== Small anionic metabolites in gastrocnemius muscle of muscle-specific FoxO1,3,4 triple-knockout mice ==

Gastrocnemius muscle was taken from 4-month-old male mice lacking FoxO1, FoxO3 and FoxO4 in skeletal muscle. The hindlimb was not immobilized. The anionic fraction of a polar extract was measured by capillary electrophoresis time-of-flight mass spectrometry.

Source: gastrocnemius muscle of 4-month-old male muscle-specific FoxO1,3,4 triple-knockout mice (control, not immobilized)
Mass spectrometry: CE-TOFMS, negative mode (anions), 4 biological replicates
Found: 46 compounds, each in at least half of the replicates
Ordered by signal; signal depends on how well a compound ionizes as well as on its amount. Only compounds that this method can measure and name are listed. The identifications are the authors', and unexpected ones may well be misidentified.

Lactic acid; ATP; Glucose 6-phosphate; Phosphocreatine; Fructose 1,6-bisphosphate; Malic acid: detected in 3 of 4; Glycerol 3-phosphate; IMP; Succinic acid; Fructose 6-phosphate; Citric acid; NAD+; ADP; UTP; GTP; Fumaric acid; Glucose 1-phosphate; Dihydroxyacetone phosphate; 3-Hydroxybutyric acid; myo-Inositol 1-phosphate; CTP; Lauric acid; Isethionic acid.
Phosphoethanolamine; UDP-N-acetylgalactosamine; Ascorbic acid; 2-Oxohexanoic acid; UDP-glucose; Pantothenic acid; Ribulose 5-phosphate: detected in 3 of 4; CoA; Gluconic acid; Myristic acid; 5-Oxoproline; N-Acetyltaurine: detected in 3 of 4; 2-Hydroxyisovaleric acid; CMP-N-acetylneuraminic acid; PRPP: detected in 2 of 4; Threonic acid: detected in 2 of 4; ADP-ribose: detected in 2 of 4; NADP+: detected in 2 of 4; Nonanoic acid: detected in 2 of 4; Uric acid: detected in 2 of 4; Methylglutaric acid: detected in 2 of 4; NADH: detected in 2 of 4; Indoxyl sulfate: detected in 2 of 4.

Lactate and ATP lead, with glucose 6-phosphate, phosphocreatine and fructose 1,6-bisphosphate next, reflecting the glycolytic character of gastrocnemius. Lactate and IMP can rise through metabolism that continues after dissection.